Semaphorin-3E (Sema3e), Mus musculus

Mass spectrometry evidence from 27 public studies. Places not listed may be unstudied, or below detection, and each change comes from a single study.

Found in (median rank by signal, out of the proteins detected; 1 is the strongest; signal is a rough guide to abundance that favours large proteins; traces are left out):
podocytes; #760 of 7400 (1 study)
cerebrospinal fluid; #820 of 1900 (3 studies, 430 to 860)
lung fibroblasts; #2200 of 7100 (1 study)
muscle stem cells; #2500 of 6900 (1 study)
mIMCD3 cells; #2500 of 5400 (1 study)
primary myoblasts; #2400 of 5000 (2 studies, 1600 to 3300)
glomeruli; #4800 of 9700 (1 study)
lung; #4600 of 7900 (4 studies, 2300 to 5300)
embryonic fibroblasts; #5000 of 8300 (2 studies, 4800 to 5100)
cortical neurons; #5100 of 8600 (1 study)
pancreatic cancer cells; #4700 of 7100 (1 study)
posterior presomitic mesoderm; #5100 of 7800 (1 study)
anterior presomitic mesoderm; #5200 of 7800 (1 study)
primary neurons; #6300 of 9200 (1 study)

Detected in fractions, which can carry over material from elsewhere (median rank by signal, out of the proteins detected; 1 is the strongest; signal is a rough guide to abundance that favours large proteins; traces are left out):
pancreatic ductal adenocarcinoma cells, integrin adhesion complexes; #39 of 420 (1 study)
pancreatic cancer cells, culture medium; #120 of 2800 (1 study)
8661 pancreatic cancer cells, culture medium; #190 of 2600 (1 study)
pancreatic cancer cell lines, culture medium; #140 of 650 (1 study)
brain endothelial cells, culture medium; #480 of 2000 (1 study)

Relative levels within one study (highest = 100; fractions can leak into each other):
fractions of 4T1 cells: motile vesicles 100, small extracellular vesicles 56, 2800 g pellet 31, blebbisomes 21, down to large extracellular vesicles 13

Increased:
cerebrospinal fluid of 3-month-old C57BL/6J mice | pexidartinib (PLX3397) microglia depletion vs untreated control | 4.3× (n=9)
mouse embryonic fibroblast (MEF) cells | osmotic stress (sucrose 450 mosm/L, 24 h) vs control medium, both mock transfected | 1.8× (n=5)
mouse embryonic fibroblast (MEF) cells | osmotic stress (sucrose 450 mosm/L, 24 h) vs control medium, both Bpgm knockdown | 3.4× (n=5)

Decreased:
secreted proteins in concentrated culture supernatant of mouse 9091 pancreatic cancer cells | trametinib plus nintedanib (3 days) vs untreated | 13× (n=3)
secreted proteins in concentrated culture supernatant of mouse 9091 pancreatic cancer cells | trametinib plus nintedanib (7 days) vs untreated | 37× (n=3)
mouse kidney medullary (KM) cells | ethanol vs untreated, in wild-type cells | quantified only in WT untreated (n=3)
quiescent primary lung fibroblasts from mice, grown to confluence in culture | 32 °C vs 37 °C, both in 350 mOsm/l medium | 1.5× (n=2)

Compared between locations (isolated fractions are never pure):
extracellular vesicles from mouse 4T1 breast cancer cells | MoVes vs small EVs | 2× higher (n=3)
extracellular vesicles from mouse 4T1 breast cancer cells | MoVes vs large EVs | 6.5× higher (n=3)